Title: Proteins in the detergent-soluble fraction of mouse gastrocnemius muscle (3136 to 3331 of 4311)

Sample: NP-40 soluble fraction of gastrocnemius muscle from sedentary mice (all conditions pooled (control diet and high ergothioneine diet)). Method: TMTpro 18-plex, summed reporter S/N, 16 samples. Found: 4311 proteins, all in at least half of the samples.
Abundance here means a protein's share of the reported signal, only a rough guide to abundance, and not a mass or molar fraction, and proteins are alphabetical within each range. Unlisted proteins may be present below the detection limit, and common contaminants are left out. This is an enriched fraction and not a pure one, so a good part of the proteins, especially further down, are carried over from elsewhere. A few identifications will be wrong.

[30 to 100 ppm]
ATP-binding cassette sub-family D member 3 (Abcd3) [P55096]: known location: peroxisome; Monoacylglycerol lipase ABHD6 (Abhd6) [Q8R2Y0]: known location: late endosome membrane and lysosome; Acetylcholinesterase (Ache) [P21836]: known location: synapse and secreted; Acyl-CoA synthetase short-chain family member 3, mitochondrial (Acss3) [Q14DH7]: known location: mitochondrion; Gamma-adducin (Add3) [Q9QYB5]: known location: cytoplasm and cytoskeleton; ADP-dependent glucokinase (Adpgk) [Q8VDL4]: known location: secreted; Arf-GAP domain and FG repeat-containing protein 1 (Agfg1) [Q8K2K6]: known location: nucleus and cytoplasmic vesicle; S-adenosylhomocysteine hydrolase-like protein 1 (Ahcyl1) [Q80SW1]: known location: endoplasmic reticulum and cytoplasm; Adenylate kinase isoenzyme 6 (Ak6) [Q8VCP8]: known location: cytoplasm and nucleus; A-kinase anchor protein 9 (Akap9) [Q70FJ1]: known location: Golgi and cytoplasm; Chitobiosyldiphosphodolichol beta-mannosyltransferase (Alg1) [Q921Q3]: known location: endoplasmic reticulum; Dol-P-Glc:Glc(2)Man(9)GlcNAc(2)-PP-Dol alpha-1,2-glucosyltransferase (Alg10b) [Q3UGP8]: known location: endoplasmic reticulum.
ADP-ribosylation factor 6 (Arf6) [P62331]: known location: cytoplasm and cytosol; Rho guanine nucleotide exchange factor 17 (Arhgef17) [Q80U35]; Arpin (Arpin) [Q9D0A3]: known location: cell projection and lamellipodium; Activating signal cointegrator 1 complex subunit 1 (Ascc1) [Q9D8Z1]: known location: nucleus; Set1/Ash2 histone methyltransferase complex subunit ASH2 (Ash2l) [Q91X20]: known location: nucleus; Cysteine protease (Atg4b) [A0A0R4J065]; Copper transport protein ATOX1 (Atox1) [O08997]; Beta-2-microglobulin (B2m) [P01887]: known location: secreted; Beta-1,4-glucuronyltransferase 1 (B4gat1) [Q8BWP8]: known location: Golgi; Bridge-like lipid transfer protein family member 3B (Bltp3b) [A2RSJ4]: known location: cytoplasm and cytosol; BCL2/adenovirus E1B 19 kDa protein-interacting protein 3 (Bnip3) [O55003]: known location: mitochondrion; Complement component C6 (C6) [E9Q6D8]: known location: secreted and target cell membrane.
Guanine nucleotide exchange factor C9orf72 homolog (C9orf72) [Q6DFW0]: known location: nucleus and cytoplasm; Chromobox protein homolog 3 (Cbx3) [P23198]: known location: nucleus; CD151 antigen (Cd151) [O35566]: known location: cell membrane; Scavenger receptor cysteine-rich type 1 protein M130 (Cd163) [Q2VLH6]: known location: secreted and cell membrane; Charged multivesicular body protein 6 (Chmp6) [P0C0A3]: known location: endomembrane system and endosome membrane; Cold-inducible RNA-binding protein (Cirbp) [P60824]: known location: nucleus and nucleoplasm; CCR4-NOT transcription complex subunit 3 (Cnot3) [Q8K0V4]: known location: nucleus and cytoplasm; CCR4-NOT transcription complex subunit 4 (Cnot4) [Q8BT14]: known location: cytoplasm and nucleus; CCR4-NOT transcription complex subunit 9 (Cnot9) [Q9JKY0]: known location: nucleus and cytoplasm; Cytochrome c oxidase subunit 6A1, mitochondrial (Cox6a1) [P43024]: known location: mitochondrion; Protein CREG1 (Creg1) [O88668]: known location: secreted; Lysosomal protective protein (Ctsa) [P16675]: known location: lysosome.
Cytochrome P450 2U1 (Cyp2u1) [Q9CX98]: known location: endoplasmic reticulum and microsome membrane; Death-associated protein kinase 2 (Dapk2) [Q8VDF3]: known location: cytoplasm and cytoplasmic vesicle; Probable ATP-dependent RNA helicase DDX28 (Ddx28) [Q9CWT6]: known location: nucleus and mitochondrion; DENN domain-containing protein 10 (Dennd10) [Q9D8N2]: known location: late endosome; Deoxyhypusine hydroxylase (Dohh) [Q99LN9]; Endothelin-converting enzyme 1 (Ece1) [Q4PZA2]: known location: cell membrane; Egl nine homolog 1 (Egln1) [Q91YE3]: known location: cytoplasm and nucleus; Ectonucleoside triphosphate diphosphohydrolase 5 (Entpd5) [Q9WUZ9]: known location: endoplasmic reticulum and secreted; Interferon-gamma-inducible GTPase Ifgga4 protein (F830016B08Rik) [G3UWE2]; FAS-associated factor 2 (Faf2) [Q3TDN2]: known location: cytoplasm and lipid droplet; FERM, ARHGEF and pleckstrin domain-containing protein 1 (Farp1) [F8VPU2]: known location: cell membrane and synapse; FHF complex subunit HOOK-interacting protein 1B (Fhip1b) [Q3U2I3].
FK506-binding protein 15 (Fkbp15) [Q6P9Q6]: known location: cytoplasm and cell projection; Peptidyl-prolyl cis-trans isomerase FKBP1A (Fkbp1a) [P26883]: known location: cytoplasm and cytosol; FAD-dependent oxidoreductase domain-containing protein 1 (Foxred1) [Q3TQB2]: known location: mitochondrion; Guanylate-binding protein 3 (Gbp3) [Q61107]: known location: cytoplasm and perinuclear region; Vitamin D-binding protein (Gc) [P21614]: known location: secreted; GDP-D-glucose phosphorylase 1 (Gdpgp1) [Q3TLS3]: known location: cytoplasm; Beta-galactosidase-1-like protein 2 (Glb1l2) [Q3UPY5]: known location: secreted; Predicted gene, 56451 (Gm56451) [A0A338P6I9]; GPI-anchor transamidase component GPAA1 (Gpaa1) [Q9WTK3]: known location: endoplasmic reticulum; Glycosylphosphatidylinositol-anchored high density lipoprotein-binding protein 1 (Gpihbp1) [Q9D1N2]: known location: apical cell membrane and basolateral cell membrane; Glutathione peroxidase 7 (Gpx7) [Q99LJ6]: known location: secreted; Beta-glucuronidase (Gusb) [P12265]: known location: lysosome and endoplasmic reticulum.
Methyltransferase HEMK2 (Hemk2) [Q6SKR2]: known location: nucleus; Beta-hexosaminidase subunit beta (Hexb) [P20060]: known location: lysosome and cytoplasmic vesicle; Hydroxymethylglutaryl-CoA synthase, cytoplasmic (Hmgcs1) [Q8JZK9]: known location: cytoplasm; Heterogeneous nuclear ribonucleoprotein A0 (Hnrnpa0) [Q9CX86]: known location: nucleus; Heterogeneous nuclear ribonucleoprotein H (Hnrnph1) [O35737]: known location: nucleus and nucleoplasm; Heterogeneous nuclear ribonucleoprotein H3 (Hnrnph3) [D3Z3N4]; GTPase HRas (Hras) [Q61411]: known location: cell membrane and Golgi; 11-beta-hydroxysteroid dehydrogenase 1 (Hsd11b1) [P50172]: known location: endoplasmic reticulum; Very-long-chain 3-oxoacyl-CoA reductase (Hsd17b12) [O70503]: known location: endoplasmic reticulum; Protein HTATIP2 (Htatip2) [Q9Z2G9]: known location: cytoplasm; Protein Red (Ik) [Q9Z1M8]: known location: nucleus and nucleoplasm; 2-hydroxyacyl-CoA lyase 2 (Ilvbl) [Q8BU33]: known location: endoplasmic reticulum.
Inositol polyphosphate-4-phosphatase type I A (Inpp4a) [D3Z230]; Kinesin family member 13B (Kif13b) [A0A286YCV9]; Importin subunit alpha-1 (Kpna2) [P52293]: known location: cytoplasm and nucleus; Lipase maturation factor 2 (Lmf2) [Q8C3X8]: known location: endoplasmic reticulum; Acyl-CoA:lysophosphatidylglycerol acyltransferase 1 (Lpgat1) [Q91YX5]: known location: endoplasmic reticulum; E3 ubiquitin-protein ligase LRSAM1 (Lrsam1) [Q80ZI6]: known location: cytoplasm; Protein LSM14 homolog B (Lsm14b) [Q8BM41]; U6 snRNA-associated Sm-like protein LSm4 (Lsm4) [Q9QXA5]: known location: nucleus; MAD2L1-binding protein (Mad2l1bp) [Q9DCX1]: known location: nucleus and nucleoplasm; Microtubule-associated protein 1A (Map1a) [Q9QYR6]: known location: cytoplasm and cytoskeleton; N6-Methyl-AMP deaminase (Mapda) [Q80SY6]; MAM domain-containing glycosylphosphatidylinositol anchor protein 1 (Mdga1) [Q0PMG2]: known location: cell membrane.
Protein-lysine methyltransferase METTL21C (Mettl21c) [Q8BLU2]: known location: nucleus and cytoplasm; [F-actin]-monooxygenase MICAL1 (Mical1) [Q8VDP3]: known location: cytoplasm and cytoskeleton; Calcium uptake protein 2, mitochondrial (Micu2) [Q8CD10]: known location: mitochondrion; Mitochondrial dynamics protein MID49 (Mief2) [Q5NCS9]: known location: mitochondrion; Mannose-P-dolichol utilization defect 1 protein (Mpdu1) [Q9R0Q9]: known location: membrane; Mpv17-like protein 2 (Mpv17l2) [Q8VIK2]: known location: membrane and mitochondrion; Large ribosomal subunit protein bL12m (Mrpl12) [Q9DB15]: known location: mitochondrion; Large ribosomal subunit protein bL27m (Mrpl27) [Q99N92]: known location: mitochondrion; Large ribosomal subunit protein uL4m (Mrpl4) [Q9DCU6]: known location: mitochondrion; Monofunctional C1-tetrahydrofolate synthase, mitochondrial (Mthfd1l) [Q3V3R1]: known location: mitochondrion; 5-taurinomethyluridine-[tRNA] synthase subunit MTO1, mitochondrial (Mto1) [Q923Z3]: known location: mitochondrion; E3 ubiquitin-protein ligase MYCBP2 (Mycbp2) [Q7TPH6]: known location: nucleus and cell projection.
Myosin, light chain 12A, regulatory, non-sarcomeric (Myl12a) [Q6ZWQ9]; Myosin light chain kinase family member 4 (Mylk4) [A0A2R8VI35]; Unconventional myosin-Ic (Myo1c) [Q9WTI7]: known location: cytoplasm and nucleus; Myotilin (Myot) [Q9JIF9]: known location: cell membrane and sarcolemma; Myozenin-2 (Myoz2) [Q9JJW5]: known location: cytoplasm and myofibril; N-alpha-acetyltransferase 20 (Naa20) [P61600]: known location: cytoplasm and nucleus; Neurobeachin-like 1 (Nbeal1) [E9PYP2]; NCK-interacting protein with SH3 domain (Nckipsd) [Q9ESJ4]: known location: nucleus; Nuclear distribution protein nudE homolog 1 (Nde1) [Q9CZA6]: known location: cytoplasm and cytoskeleton; Neogenin (Neo1) [P97798]: known location: cell membrane; Neurofibromin (Nf1) [Q04690]: known location: nucleus and nucleolus; Nidogen-2 (Nid2) [O88322]: known location: secreted and extracellular space.
Neuropilin-1 (Nrp1) [P97333]: known location: mitochondrion and cell membrane; 8-oxo-dGDP phosphatase NUDT18 (Nudt18) [Q3U2V3]; Oxoglutarate dehydrogenase-like (Ogdhl) [E9Q7L0]; Ig kappa chain V-II region 26-10 (P01631); Bifunctional 3'-phosphoadenosine 5'-phosphosulfate synthase 2 (Papss2) [O88428]; Retinal rod rhodopsin-sensitive cGMP 3',5'-cyclic phosphodiesterase subunit delta (Pde6d) [O55057]: known location: cytoplasm and cytosol; Peroxisomal membrane protein 11B (Pex11b) [Q9Z210]: known location: peroxisome; Pyridoxal phosphate phosphatase PHOSPHO2 (Phospho2) [Q9D9M5]; Cytoplasmic phosphatidylinositol transfer protein 1 (Pitpnc1) [Q8K4R4]: known location: cytoplasm and nucleus; Serine/threonine-protein kinase N1 (Pkn1) [P70268]: known location: cytoplasm and nucleus; Phospholipase B-like 1 (Plbd1) [Q8VCI0]: known location: lysosome; Inactive phospholipid phosphatase 7 (Plpp7) [Q91WB2]: known location: nucleus and endoplasmic reticulum.
Xaa-Arg dipeptidase (Pm20d2) [A3KG59]; Pinin (Pnn) [O35691]: known location: nucleus and cell junction; Protein O-linked-mannose beta-1,4-N-acetylglucosaminyltransferase 2 (Pomgnt2) [Q8BW41]: known location: endoplasmic reticulum; Peptidyl-prolyl cis-trans isomerase-like 1 (Ppil1) [Q9D0W5]: known location: nucleus; Protein phosphatase 1 regulatory subunit 14A (Ppp1r14a) [Q91VC7]: known location: cytoplasm; Protein arginine N-methyltransferase 7 (Prmt7) [Q922X9]: known location: cytoplasm and cytosol; Mitochondrial ribonuclease P catalytic subunit (Prorp) [Q8JZY4]: known location: mitochondrion; Prostaglandin F2 receptor negative regulator (Ptgfrn) [Q9WV91]: known location: endoplasmic reticulum and Golgi; Pyridine nucleotide-disulfide oxidoreductase domain-containing protein 1 (Pyroxd1) [Q3TMV7]: known location: nucleus and cytoplasm; UPF0598 protein C8orf82 homolog (Q8VE95); R3H and coiled-coil domain-containing protein 1 (R3hcc1) [Q8BSI6]; Rab9 effector protein with kelch motifs (Rabepk) [Q8VCH5]: known location: cytoplasm and endosome membrane.
Retinol-binding protein 4 (Rbp4) [Q00724]: known location: secreted; RNA ligase 1 (Rlig1) [Q8BHN7]; Ribonuclease T2-B (Rnaset2b) [C0HKG6]: known location: secreted and lysosome; Ring finger protein 113A2 (Rnf113a2) [Q14B01]; RNA polymerase II-associated protein 3 (Rpap3) [Q9D706]; Small ribosomal subunit protein uS14 (Rps29) [P62274]: known location: cytoplasm and cytosol; Regulatory-associated protein of mTOR (Rptor) [Q8K4Q0]: known location: cytoplasm and lysosome; Reticulon-3 (Rtn3) [Q9ES97]: known location: endoplasmic reticulum and Golgi; Serum amyloid A-4 protein (Saa4) [P31532]: known location: secreted; Selenocysteine lyase (Scly) [Q9JLI6]: known location: cytoplasm and cytosol; Signal peptidase complex catalytic subunit SEC11A (Sec11a) [Q9R0P6]: known location: endoplasmic reticulum; Protein transport protein Sec61 subunit beta (Sec61b) [Q9CQS8]: known location: endoplasmic reticulum.
Translocation protein SEC62 (Sec62) [Q8BU14]: known location: endoplasmic reticulum; NAD-dependent protein deacetylase sirtuin-3 (Sirt3) [Q8R104]: known location: mitochondrion and cytoplasm; S-phase kinase-associated protein 1 (Skp1) [Q9WTX5]; Solute carrier family 25 member 35 (Slc25a35) [Q5SWT3]: known location: mitochondrion; Mitochondrial nicotinamide adenine dinucleotide transporter SLC25A51 (Slc25a51) [Q5HZI9]: known location: mitochondrion; Guanine nucleotide exchange protein SMCR8 (Smcr8) [Q3UMB5]: known location: cytoplasm and nucleus; Small integral membrane protein 12 (Smim12) [Q78RX3]: known location: membrane; Sphingomyelin phosphodiesterase (Smpd1) [Q04519]: known location: lysosome and lipid droplet; Serine and arginine-rich-splicing factor 11 (Srsf11) [E9Q6E5]; Serine/arginine-rich splicing factor 5 (Srsf5) [O35326]: known location: nucleus; Serine/threonine-protein kinase STK11 (Stk11) [Q9WTK7]: known location: nucleus and cytoplasm; Striatin-4 (Strn4) [P58404]: known location: cytoplasm and membrane.
Syntaxin-binding protein 1 (Stxbp1) [O08599]: known location: cytoplasm and cytosol; Inactive C-alpha-formylglycine-generating enzyme 2 (Sumf2) [Q8BPG6]: known location: endoplasmic reticulum; Tapasin (Tapbp) [Q9R233]: known location: endoplasmic reticulum; TBC1 domain family member 13 (Tbc1d13) [Q8R3D1]: known location: membrane and cytoplasm; TBC1 domain family member 8B (Tbc1d8b) [A3KGB4]: known location: cytoplasm and cytosol; Transducin beta-like protein 2 (Tbl2) [Q9R099]; Calcineurin B homologous protein 3 (Tesc) [Q9JKL5]: known location: nucleus and cytoplasm; Mitochondrial import inner membrane translocase subunit Tim17-B (Timm17b) [Q9Z0V7]: known location: mitochondrion; Transmembrane emp24 domain-containing protein 1 (Tmed1) [Q3V009]: known location: cell membrane and endoplasmic reticulum; Transmembrane emp24 domain-containing protein 4 (Tmed4) [Q8R1V4]: known location: endoplasmic reticulum; Transmembrane protein 87A (Tmem87a) [Q8BXN9]: known location: cell membrane and Golgi; Mitochondrial import receptor subunit TOM5 homolog (Tomm5) [B1AXP6]: known location: mitochondrion.
Two pore calcium channel protein 1 (Tpcn1) [Q9EQJ0]: known location: lysosome and endosome membrane; Thiopurine S-methyltransferase (Tpmt) [O55060]: known location: cytoplasm; Tubulin polymerization-promoting protein (Tppp) [Q7TQD2]: known location: Golgi and cytoplasm; TraB domain-containing protein (Trabd) [Q99JY4]; Trafficking protein particle complex subunit 13 (Trappc13) [Q3TIR1]; Thioredoxin-interacting protein (Txnip) [Q8BG60]: known location: cytoplasm; U2 snRNP-associated SURP motif-containing protein (U2surp) [Q6NV83]: known location: nucleus; Ubiquitin-conjugating enzyme E2 D1 (Ube2d1) [P61080]: known location: cytoplasm; Ubiquitin-conjugating enzyme E2 G2 (Ube2g2) [P60605]: known location: endoplasmic reticulum and lipid droplet; Uracil phosphoribosyltransferase homolog (Uprt) [B1AVZ0]: known location: cytoplasm and nucleus; Ubiquinol-cytochrome c reductase complex assembly factor 2 (Uqcc2) [Q9CQY6]: known location: mitochondrion; Ubiquinol-cytochrome-c reductase complex assembly factor 3 (Uqcc3) [Q8K2T4]: known location: mitochondrion.
Vesicle transport protein USE1 (Use1) [Q9CQ56]: known location: endoplasmic reticulum; Ubiquitin carboxyl-terminal hydrolase 25 (Usp25) [P57080]: known location: cytoplasm and nucleus; Ubiquitin carboxyl-terminal hydrolase 39 (Usp39) [Q3TIX9]: known location: nucleus; Vacuolar protein sorting-associated protein 18 homolog (Vps18) [Q8R307]: known location: late endosome membrane and lysosome; Vacuolar protein sorting-associated protein 26C (Vps26c) [O35075]: known location: endosome; von Willebrand factor (Vwf) [Q8CIZ8]: known location: secreted and extracellular space; WASH complex subunit 2 (Washc2) [Q6PGL7]: known location: early endosome membrane and cell membrane; Exportin-4 (Xpo4) [Q9ESJ0]: known location: cytoplasm and nucleus; Exportin-5 (Xpo5) [Q924C1]: known location: nucleus and cytoplasm; DNA repair protein XRCC2 (Xrcc2) [Q9CX47]: known location: nucleus; Protein YIF1A (Yif1a) [Q91XB7]: known location: endoplasmic reticulum and Golgi; YTH domain-containing family protein 3 (Ythdf3) [Q8BYK6]: known location: cytoplasm and cytosol.
AN1-type zinc finger protein 2B (Zfand2b) [Q91X58]: known location: endoplasmic reticulum; Zinc finger FYVE domain-containing protein 1 (Zfyve1) [Q810J8]: known location: Golgi and endoplasmic reticulum; Zinc finger protein ZPR1 (Zpr1) [Q62384]: known location: nucleus and cytoplasm; Zinc finger Ran-binding domain-containing protein 2 (Zranb2) [Q9R020]: known location: nucleus.